## Hdac6 – Protein deacetylase HDAC6 in Mus musculus [Q9Z2V5]

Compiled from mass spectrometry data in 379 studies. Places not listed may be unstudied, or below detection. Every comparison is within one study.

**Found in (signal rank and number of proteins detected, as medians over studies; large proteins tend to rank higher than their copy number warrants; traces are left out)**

* spermatocytes  no. 350 of 7000 (1 study)
* testis  no. 440 of 5200 (9 studies, middle half 350 to 780)
* spermatogonia  no. 470 of 5900 (2 studies, 290 to 640)
* sperm  no. 420 of 4200 (3 studies, 420 to 1000)
* retinal progenitor cells  no. 630 of 4700 (1 study)
* podocytes  no. 900 of 7400 (1 study)
* late 2-cell embryo  no. 880 of 5200 (2 studies, 790 to 960)
* oocytes  no. 730 of 3600 (5 studies, 95 to 1400)
* late 1-cell embryo  no. 950 of 5200 (2 studies, 900 to 1000)
* MII oocytes  no. 1000 of 5200 (3 studies, 910 to 1500)
* gastruloids  no. 1000 of 5000 (1 study)
* embryo head  no. 1200 of 7400 (1 study)
* pancreatic islets  no. 1200 of 5700 (6 studies, 340 to 1400)
* MIN6 cells  no. 1200 of 5600 (2 studies, 680 to 1700)
* mini-oocytes  no. 1200 of 6000 (1 study)
* morula  no. 1100 of 4300 (2 studies, 960 to 1200)
* round spermatids  no. 1400 of 6100 (2 studies, 1300 to 1500)
* cortical neurons (Mus musculus with West Nile virus)  no. 1300 of 4800 (1 study)
* 4-cell embryo  no. 1100 of 3600 (2 studies, 880 to 1400)
* 8-cell embryo  no. 980 of 2400 (3 studies, 760 to 1400)
* embryo  no. 1500 of 5400 (2 studies, 1400 to 1600)
* full-grown oocytes  no. 1100 of 3200 (2 studies, 940 to 1300)
* Hepa 1-6 cells  no. 1600 of 6100 (2 studies, 1500 to 1800)
* iKras PDAC cells  no. 1500 of 5100 (1 study)
* kidney tubules  no. 1700 of 6100 (2 studies, 1700 to 1800)
* anterior presomitic mesoderm  no. 2000 of 7500 (1 study)
* bone marrow  no. 1800 of 6200 (1 study)
* nucleus accumbens  no. 1700 of 5400 (1 study)
* visceral adipose tissue  no. 1900 of 6300 (2 studies, 1100 to 2700)
* head  no. 1800 of 5800 (1 study)
* neural stem cells  no. 1800 of 6000 (2 studies, 1400 to 2300)
* somites  no. 2100 of 7500 (1 study)
* primary neurons  no. 2300 of 9200 (1 study)
* hippocampal neurons  no. 2100 of 7300 (2 studies, 1700 to 2500)
* cultured hippocampal neurons  no. 1600 of 4400 (1 study)
* GT1-7 cells  no. 1500 of 3700 (1 study)
* midbrain  no. 1800 of 5100 (1 study)
* neocortex  no. 1800 of 5100 (1 study)
* posterior presomitic mesoderm  no. 2200 of 7400 (1 study)
* CGR8 cells  no. 2000 of 6000 (1 study)
* MutuDC cells  no. 2100 of 6400 (1 study)
* mIMCD-3 cells  no. 1800 of 5100 (2 studies, 1300 to 2300)
* gonadal adipose tissue  no. 2100 of 6400 (1 study)
* hepatoma cells  no. 2500 of 8600 (1 study)
* kidney  no. 2000 of 5700 (19 studies, middle half 1600 to 2100)
* MH22a cells  no. 2100 of 6300 (1 study)
* lung tumor-derived cells  no. 1100 of 1800 (1 study)
* cortical neurons  no. 2000 of 5500 (7 studies, 1600 to 2700)
* thalamus  no. 2600 of 8800 (1 study)
* oocytes and preimplantation embryos  no. 1400 of 2600 (1 study)
* ML-1 cells  no. 2300 of 7000 (1 study)
* metaphase II oocytes  no. 1100 of 1600 (1 study)
* neural retina  no. 2200 of 6200 (2 studies, 2200 to 2300)
* spinal cord macrophages  no. 2600 of 8400 (1 study)
* cerebral cortex  no. 2300 of 6300 (11 studies, middle half 1900 to 3300)
* retina  no. 2100 of 5300 (8 studies, middle half 1800 to 2600)
* neuroblastoma tumor  no. 2600 of 8200 (2 studies, 2500 to 2700)
* embryonic stem cells  no. 2100 of 5200 (21 studies, middle half 1800 to 2600)
* 2-cell embryo  no. 1400 of 2200 (1 study)
* subcutaneous adipose tissue  no. 2300 of 6200 (2 studies, 2200 to 2500)
* 1-cell embryo  no. 1500 of 2500 (1 study)
* embryonic cerebral cortex  no. 2400 of 6200 (2 studies, 2300 to 2400)
* olfactory bulb  no. 1800 of 3600 (1 study)
* AML12 cells  no. 1900 of 4100 (3 studies, 1600 to 2600)
* muscle stem cells  no. 2500 of 6900 (1 study)
* prefrontal cortex  no. 2300 of 5600 (4 studies, 1900 to 3000)
* hypothalamus  no. 2500 of 6300 (5 studies, 2400 to 2800)
* small cell lung cancer cells  no. 2400 of 5700 (1 study)
* kidney medullary cells  no. 2100 of 4200 (1 study)
* embryonic fibroblasts  no. 2600 of 6400 (18 studies, middle half 2100 to 3200)
* dentate gyrus  no. 2200 of 4700 (1 study)
* brain  no. 2500 of 5800 (32 studies, middle half 1900 to 3000)
* cortical astrocytes  no. 2700 of 6500 (1 study)
* striatum  no. 2400 of 5400 (6 studies, 1500 to 3300)
* spinal cord  no. 2500 of 5300 (2 studies, 2200 to 2800)
* epididymal white adipose tissue  no. 2600 of 5900 (2 studies, 1200 to 4000)
* hippocampus  no. 2400 of 5000 (24 studies, middle half 1700 to 3000)
* LM3 cells  no. 2700 of 5800 (1 study)
* corpus callosum  no. 2600 of 5100 (2 studies, 2500 to 2700)
* heart  no. 2500 of 4900 (9 studies, middle half 1600 to 3000)
* B16-F10 cells  no. 3100 of 7400 (1 study)
* bone marrow-derived macrophages  no. 2900 of 6300 (5 studies, 2500 to 3900)
* Th2 cells  no. 3000 of 7200 (2 studies, 2300 to 3800)
* pancreas  no. 3000 of 7000 (3 studies, 1300 to 3100)
* Neuro-2a cells  no. 3100 of 7200 (2 studies, 2600 to 3600)
* MEF cells  no. 2600 of 5100 (1 study)
* muscle  no. 2200 of 3500 (1 study)
* lens  no. 2100 of 3200 (1 study)
* liver sinusoidal endothelial cells  no. 3000 of 6500 (1 study)
* brainstem  no. 2600 of 5000 (2 studies, 2100 to 3100)
* inhibitory forebrain neurons  no. 2300 of 3800 (1 study)
* brown adipose tissue  no. 2700 of 5400 (4 studies, 2300 to 3200)
* large intestine  no. 3200 of 7300 (1 study)
* heart left ventricle  no. 2700 of 5000 (1 study)
* lung tumor  no. 2500 of 4400 (1 study)
* blood progenitor cells  no. 3500 of 8300 (1 study)
* stomach  no. 3400 of 7700 (3 studies, 2800 to 4200)
* cerebellum  no. 3000 of 6000 (5 studies, 2300 to 3900)
* NSC-34 cells  no. 3100 of 6300 (1 study)
* bone marrow inflammatory monocytes  no. 3200 of 6700 (1 study)
* liver  no. 3100 of 5900 (40 studies, middle half 2600 to 3700)
* nucleus pulposus  no. 2600 of 4300 (1 study)
* right atrium  no. 3000 of 5500 (2 studies, 2700 to 3300)
* primary myoblasts  no. 3100 of 6000 (1 study)
* cardiac outflow tract  no. 3200 of 6200 (1 study)
* immortalized bone marrow-derived macrophages  no. 3000 of 5400 (2 studies)
* BV-2 cells  no. 3700 of 8100 (1 study)
* cortico-hippocampal neurons  no. 2600 of 4000 (1 study)
* AML cells  no. 3100 of 5600 (1 study)
* left atrium  no. 3000 of 5300 (2 studies, 2700 to 3300)
* skeletal muscle  no. 2500 of 3700 (3 studies, 2200 to 4800)
* ovary  no. 3500 of 6900 (2 studies, 3200 to 3700)
* lung fibroblasts  no. 3600 of 7100 (1 study)
* colon epithelial cells  no. 3400 of 6200 (2 studies, 2100 to 4700)
* E0771 cells  no. 3300 of 6000 (1 study)
* fibroblasts  no. 3400 of 6400 (2 studies, 1900 to 4900)
* dorsal root ganglion  no. 4000 of 8800 (2 studies, 3800 to 4300)
* Ba/F3 cells  no. 3300 of 5700 (1 study)
* T cells  no. 3700 of 7400 (1 study)
* brain endothelial cells  no. 3700 of 7200 (1 study)
* cancer-associated fibroblasts  no. 3200 of 5500 (1 study)
* C2C12 cells  no. 3400 of 6100 (2 studies, 3100 to 3700)
* glomeruli  no. 4300 of 9700 (1 study)
* RAW264.7 cells  no. 3300 of 5700 (2 studies, 3000 to 3600)
* lymph node T cells  no. 3700 of 7000 (1 study)
* tenocytes  no. 3400 of 6200 (1 study)
* N9 microglia  no. 3500 of 6300 (1 study)
* subcutaneous white adipose tissue  no. 3700 of 7100 (2 studies, 2400 to 4900)
* CD8+ T cells  no. 3900 of 7700 (5 studies, 1600 to 5000)
* glomerulus  no. 3800 of 7200 (2 studies, 2000 to 5600)
* right ventricle  no. 3100 of 4900 (2 studies, 3000 to 3200)
* forebrain excitatory neurons  no. 3100 of 4700 (1 study)
* CD4+ T cells  no. 3800 of 7100 (3 studies, 3500 to 4700)
* left ventricle  no. 3200 of 4900 (3 studies, 2800 to 3700)
* spinal cord stem cell cultures  no. 3200 of 4900 (1 study)
* thoracic aorta  no. 4100 of 7900 (1 study)
* forebrain  no. 4000 of 7600 (1 study)
* sciatic nerve  no. 3900 of 7000 (3 studies, 3800 to 4000)
* thymus  no. 4200 of 7900 (2 studies, 3900 to 4500)
* IMG microglial cells  no. 4100 of 7700 (2 studies, 4100 to 4200)
* activated B cells  no. 4200 of 7800 (2 studies, 4000 to 4300)
* bEnd.3 cells  no. 3500 of 5300 (2 studies, 3000 to 3900)
* pluripotent stem cells  no. 4000 of 7000 (1 study)
* spinal cord neural stem cells  no. 3500 of 5400 (1 study)
* B cells  no. 4100 of 7200 (2 studies, 3500 to 4700)
* microglia  no. 4200 of 7200 (4 studies, 3200 to 5600)
* lung adenocarcinoma cells  no. 3700 of 5500 (1 study)
* lung  no. 4300 of 7400 (8 studies, middle half 3600 to 4900)
* leukemia stem cells  no. 3900 of 6100 (2 studies, 2100 to 5800)
* adipose tissue  no. 4100 of 6500 (1 study)
* B16 cells  no. 3900 of 5600 (1 study)
* cytotoxic T cells  no. 4200 of 6700 (4 studies, 4000 to 4300)
* pancreatic cancer cells  no. 4400 of 7100 (1 study)
* NIH-3T3 cells  no. 4300 of 6800 (3 studies, 2700 to 4600)
* mast cells  no. 4300 of 6600 (1 study)
* intestine  no. 4200 of 6200 (2 studies, 2900 to 5500)
* distal colon  no. 4200 of 6000 (1 study)
* colon  no. 5100 of 8800 (3 studies, 2000 to 5200)
* cultured microglia  no. 4700 of 7000 (1 study)
* jejunum  no. 5000 of 7600 (2 studies, 3300 to 6600)
* gonadal white adipocytes  no. 5300 of 7600 (1 study)
* spleen  no. 5500 of 8200 (6 studies, 1900 to 6000)

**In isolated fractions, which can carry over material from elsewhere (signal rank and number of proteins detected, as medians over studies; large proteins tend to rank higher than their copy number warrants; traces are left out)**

* stem cells, chromatin  no. 920 of 4300 (1 study)
* embryonic stem cells, nucleus  no. 940 of 3600 (2 studies, 840 to 1000)
* hippocampus, cytosol  no. 2000 of 7800 (1 study)
* cerebral cortex, cytosol  no. 2000 of 8200 (1 study)
* cerebral cortex, synaptoneurosomes  no. 2400 of 8600 (1 study)
* striatum, synaptosomes  no. 2300 of 7800 (1 study)

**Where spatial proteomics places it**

* cytoplasm  liver

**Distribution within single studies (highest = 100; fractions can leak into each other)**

* kidney 100, brain 68, liver 52
* 4-cell embryo 100, 8-cell embryo 89, late 2-cell embryo 86, MII oocytes 84, down to blastocyst 29
* kidney 100, brain 64, liver 48
* kidney 100, heart 84, brain 76, lung 63, down to small intestine 22
* dorsal spinal cord 100, dorsal root ganglion 77, sciatic nerve 76, paw skin 43

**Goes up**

* primary B cells from mouse lymph nodes, activated in culture; LPS + IL-4 stimulation vs naive: 2× (n=3)
* primary B cells from mouse lymph nodes; activated vs naive: 2.2× (n=3)
* splenic CD23+ B cells from mice, purified and stimulated in vitro; TLR9 ligand added vs none, in wild-type B cells stimulated with anti-IgM and anti-CD40: 1.6× (n=4)
* splenic CD23+ B cells from mice, purified and stimulated in vitro; TLR9 ligand added vs none, in Rock1 knockout B cells stimulated with anti-IgM and anti-CD40: 1.7× (n=4)
* B cells purified from lymph nodes of adult C57BL/6 mice; anti-CD40 + IL-4 (40 h) vs naive: 1.6× (n=3)
* B cells purified from lymph nodes of adult C57BL/6 mice; anti-IgM (40 h) vs naive: 1.6× (n=3)
* B cells purified from lymph nodes of adult C57BL/6 mice; anti-IgM + anti-CD40 (40 h) vs naive: 1.6× (n=3)
* CD8+ T cells from wild-type mice; CD3/CD28 stimulation for 48 h vs not stimulated, Foxk1 knockout: 1.8× (n=4)
* mouse E14Tg2a embryonic stem cells; PD0325901 only (CHIR99021 withdrawn) for 3 days vs 2iL: 1.5× (n=3)
* heart of young mice; cardiac-specific Cox10 knockout vs wild type: 1.8× (n=5)
* cultured primary mouse mast cells; IL-4 vs untreated: 1.6× (n=4)
* cultured primary mouse mast cells; IgE and IL-4 vs untreated: 1.7× (n=4)
* testis of six-week-old male C57 mice; NHWD870 (4 mg/kg, 3 weeks) vs untreated: 1.3× (n=3)

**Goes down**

* brain of C57BL/6J mice; 4 weeks vs 1 week of age: 1.8× (n=9)
* EpCAM+ colonic epithelial cells sorted from distal colon of C57BL/6 mice; wild-type C. rodentium-attached cells (6 dpi) vs uninfected: 1.7× (n=3)
* EpCAM+ colonic epithelial cells sorted from distal colon of C57BL/6 mice; CRM12 C. rodentium-attached cells (6 dpi) vs uninfected: 1.7× (n=3)
* mouse embryonic fibroblasts and early iPSC colonies during reprogramming with Yamanaka factors; CYLD-deficient vs wild-type, day 4 of reprogramming: 2.9× (n=3)
* female 1.8 XX mouse embryonic stem cells; XO vs XX wild type: 1.6× (n=6)
* mouse embryonic stem cell-derived gastruloids; 96 h vs 0 h: 1.6× (n=3)
* mouse embryonic stem cell-derived gastruloids; 120 h vs 0 h: 1.8× (n=3)
* immortalized bone-marrow-derived macrophages from mice; transfected Kdo2-lipid A (1 ng/mL, 24 h) vs untreated: 2.7× (n=3)
* mini-gut organoids grown from mouse Lgr5+ intestinal stem cells in Matrigel; differentiated enterocyte-like state (Wnt inhibition with IWP-2) vs crypt-like state (Wnt stimulation with CHIR99021): 1.5× (n=3)
* mini-gut organoids grown in Matrigel from mouse Lgr5+ intestinal stem cells; differentiated (Wnt inhibition, IWP-2) vs crypt-like (Wnt stimulation, CHIR99021): 1.5× (n=3)
* liver of C57BL/6J mice; 4 weeks vs 1 week of age: 1.8× (n=10)
* livers of adult female mice after 24 h fasting; hepatocyte Tsc1 knockout with RagA GTP vs wild type: 1.4× (n=4)
* mouse embryonic fibroblast (MEF) cells; osmotic stress (sucrose 450 mosm/L, 24 h) vs control medium, both Bpgm knockdown: 1.5× (n=5)
* oocytes isolated from mouse ovaries; postnatal day 5 vs day 2: 1.6× (n=6)
* primary hepatocytes isolated from liver of adult male C57BL/6NTac mice and 2D-cultured vs liver of adult male C57BL/6NTac mice; 24 h 2D culture of primary hepatocytes vs whole liver: 1.9× (n=8)

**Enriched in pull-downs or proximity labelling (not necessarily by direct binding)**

* streptavidin pull-downs of biotinylated proteins from cultured mouse embryonic cortical neurons; Myc-BirA*-TRIM67 deltaRING pull-down vs Myc-BirA* alone: 2.2× (n=2)
* anti-HDAC6 pull-downs from mouse fibroblast cells; HDAC6 pull-down in wild-type vs HDAC6 knockout cells, both treated with cytochalasin D: 290× (n=3)
* anti-HDAC6 pull-downs from mouse fibroblast cells; HDAC6 pull-down in wild-type vs HDAC6 knockout cells, both infected with influenza A virus: 530× (n=3)
* anti-HDAC6 pull-downs from mouse fibroblast cells; HDAC6 pull-down in wild-type vs HDAC6 knockout cells, both treated with MG132: 87× (n=3)
* anti-HDAC6 pull-downs from mouse fibroblast cells; HDAC6 pull-down in wild-type vs HDAC6 knockout cells, both unstressed: 2900× (n=3)
* anti-DBT immunoprecipitates from heart lysates of mice; DBT antibody IP vs IgG IP, wild-type mice: quantified only in DBT IP WT (n=3)
* pull-downs with biotinylated peptides from sciatic nerve axoplasm of mice; R3 peptide pull-down vs A3 control peptide pull-down: quantified only in R3 peptide (n=3)
* pull-downs with biotinylated peptides from sciatic nerve axoplasm of mice; R4 peptide pull-down vs N4 control peptide pull-down: quantified only in R4 peptide (n=3)

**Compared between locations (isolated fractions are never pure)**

* extracellular vesicles from mouse 4T1 breast cancer cells; MoVes vs small EVs: 8.2× lower (n=3)
* extracellular vesicles from mouse 4T1 breast cancer cells; MoVes vs large EVs: 11× lower (n=3)
* Mus musculus; brain capillary fraction vs whole brain lysate: 2.5× lower (n=4)
* FACS-sorted cells from mouse embryonic stem cell-derived gastruloids; BFP-positive vs reporter-negative cells: 1.7× higher (n=3)
* FACS-sorted cells from mouse embryonic stem cell-derived gastruloids; RFP-positive vs reporter-negative cells: 3.2× higher (n=3)
* Mus musculus; kidney vs brain: 1.4× higher (n=2)
* Mus musculus; kidney vs brain: 1.5× higher (n=2)
* Mus musculus nuclear extract; kidney vs liver, ZT4: 2.1× higher (n=3)
* Mus musculus nuclear extract; kidney vs liver, ZT7: 1.7× higher (n=3)
* Mus musculus nuclear extract; kidney vs liver, ZT10: 3× higher (n=3)
* Mus musculus; liver vs brain: 1.3× lower (n=2)

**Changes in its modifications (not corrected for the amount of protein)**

* K888 lactylation (Q9Z2V5): kidney of mice; severe AKI day 7 vs control: 3.5× lower (n=3)
* S21 phosphorylation (Q9Z2V5): 3T3-L1 adipocytes differentiated in culture from fibroblasts; BCNU and auranofin (2 h) vs untreated, both stimulated with insulin: 1.6× higher (n=4)
* S21 phosphorylation (Q9Z2V5): 3T3-L1 adipocytes differentiated in culture from fibroblasts; insulin stimulation vs no insulin, both untreated: 2.4× higher (n=4)
* S21 phosphorylation (Q9Z2V5): mouse 3T3-L1 adipocytes differentiated in culture; insulin (100 nM, 10 min) vs no insulin, in control cells: 3.8× higher (n=6)
* S21 phosphorylation (Q9Z2V5): mouse 3T3-L1 adipocytes differentiated in culture; insulin (100 nM, 10 min) vs no insulin, in MPQ-treated cells: 4.2× higher (n=4)
* S21 phosphorylation (Q9Z2V5): mouse 3T3-L1 adipocytes differentiated in culture; chronic insulin vs untreated, both insulin-stimulated: 4.6× lower (n=4)
* S21 phosphorylation (Q9Z2V5): mouse 3T3-L1 adipocytes differentiated in culture; dexamethasone vs untreated, both insulin-stimulated: 2.6× lower (n=4)
* S21 phosphorylation (Q9Z2V5): Erk1-knockout, Erk2-null mouse embryonic stem cells expressing analogue-sensitive Erk2 Q103A and inducible cRAF-ErT2; 4OHT induction of cRAF-ErT2 (2 h) vs non-induced, both with DMSO: 1.8× higher (n=3)
* S21 phosphorylation (Q9Z2V5): Erk1-knockout, Erk2-null mouse embryonic stem cells expressing analogue-sensitive Erk2 Q103A and inducible cRAF-ErT2; 1-NM-PP1 vs DMSO pretreatment, both with 4OHT induction: 1.6× lower (n=3)
* S21 phosphorylation (Q9Z2V5): mouse mammary tumour cells with a conditional p38a (Mapk14) allele, SILAC-labelled cultures, phosphopeptide-enriched; p38a deletion (4-hydroxytamoxifen) vs ethanol vehicle: 1.5× higher (n=7)
* S21 phosphorylation (Q9Z2V5): mouse NMuMG mammary epithelial cells stably expressing the indicated construct; Fgfr2 lacking exon 18 overexpression vs GFP: 2× higher (n=4)
* S21 phosphorylation (Q9Z2V5): mouse NMuMG mammary epithelial cells stably expressing the indicated construct; Fgfr2 lacking exon 18 fused to Bicc1 vs full-length Fgfr2 fused to Bicc1: 2.1× higher (n=3)
* S42 phosphorylation (Q9Z2V5): mouse 3T3-L1 adipocytes differentiated in culture; dexamethasone vs untreated, both insulin-stimulated: 2.5× lower (n=4)
* S42 phosphorylation (Q9Z2V5): mouse 3T3-L1 adipocytes differentiated in culture; dexamethasone vs untreated, both unstimulated: 4.3× lower (n=4)
* S42 phosphorylation (Q9Z2V5): mouse embryonic stem cells (E14TG2a) differentiated towards epiblast-like cells; 72 h of epiblast-like cell induction vs untreated: 3.3× higher (n=4)
* S43 phosphorylation (Q9Z2V5): mouse 3T3-L1 adipocytes differentiated in culture; dexamethasone vs untreated, both unstimulated: 3.9× lower (n=4)
* S43 phosphorylation (Q9Z2V5): mouse embryonic stem cells (E14TG2a) differentiated towards epiblast-like cells; 72 h of epiblast-like cell induction vs untreated: 2.6× lower (n=4)
* S43 phosphorylation (Q9Z2V5): quiescent primary lung fibroblasts from mice, grown to confluence in culture; 32 °C vs 37 °C, both in 350 mOsm/l medium: 1.5× higher (n=2)
* S43 phosphorylation (Q9Z2V5): mouse NMuMG mammary epithelial cells stably expressing the indicated construct; full-length Fgfr2 overexpression vs GFP: 1.8× higher (n=4)
* S43 phosphorylation (Q9Z2V5): mouse NMuMG mammary epithelial cells stably expressing the indicated construct; Fgfr2 lacking exon 18 overexpression vs GFP: 2.1× higher (n=4)
* S43 phosphorylation (Q9Z2V5): mouse NMuMG mammary epithelial cells stably expressing the indicated construct; Fgfr2 lacking exon 18 fused to Bicc1 vs full-length Fgfr2 fused to Bicc1: 2× higher (n=3)
* S59 phosphorylation (Q9Z2V5): mouse NMuMG mammary epithelial cells stably expressing the indicated construct; Fgfr2 lacking exon 18 fused to Bicc1 vs full-length Fgfr2 fused to Bicc1: 2.2× higher (n=3)
* S859 phosphorylation (Q9Z2V5): mouse embryonic stem cells grown in SILAC medium; etoposide (0.5 µM, 4 h) vs untreated: 2.3× lower (n=2)
* S909 phosphorylation (Q9Z2V5): cultured hippocampal neurons from mouse embryos (DIV21); high KCl (56 mM, 5 min) vs low KCl (5.6 mM, 5 min): 1.5× higher (n=4)
* S909 phosphorylation (Q9Z2V5): mouse NMuMG mammary epithelial cells stably expressing the indicated construct; Fgfr2 lacking exon 18 fused to Bicc1 vs full-length Fgfr2 fused to Bicc1: 2.3× higher (n=3)
* S924 phosphorylation (Q9Z2V5): ULK1/ULK2 double knockout mouse embryonic fibroblasts; human ULK1 re-expression vs vector control, both starved in HBSS: 5.9× higher (n=5)
* T29 phosphorylation (Q9Z2V5): mouse 3T3-L1 adipocytes differentiated in culture; insulin (100 nM, 10 min) vs no insulin, in dexamethasone-treated cells: 6.6× higher (n=4)
* T29 phosphorylation (Q9Z2V5): mouse 3T3-L1 adipocytes differentiated in culture; dexamethasone vs untreated, both unstimulated: 5.8× lower (n=4)